Title: BT_1805 Electron transfer flavoprotein alpha-subunit, Bacteroides thetaiotaomicron

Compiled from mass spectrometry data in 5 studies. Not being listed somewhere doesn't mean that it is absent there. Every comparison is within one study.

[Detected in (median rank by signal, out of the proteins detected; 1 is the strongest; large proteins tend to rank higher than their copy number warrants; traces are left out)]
- cultured cells (Bacteroides thetaiotaomicron with Agathobacter rectalis)  #130 of 2000 (1 study)
- cultured cells  #190 of 1900 (4 studies, 140 to 420)

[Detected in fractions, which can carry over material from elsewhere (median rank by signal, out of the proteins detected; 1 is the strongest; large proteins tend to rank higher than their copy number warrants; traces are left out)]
- cultured cells, membranes  #450 of 3200 (1 study)

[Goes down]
- BT1221 (G6PDH) deletion vs wild type, in whole cells of Bacteroides thetaiotaomicron VPI-5482: 1.7-fold (n=6)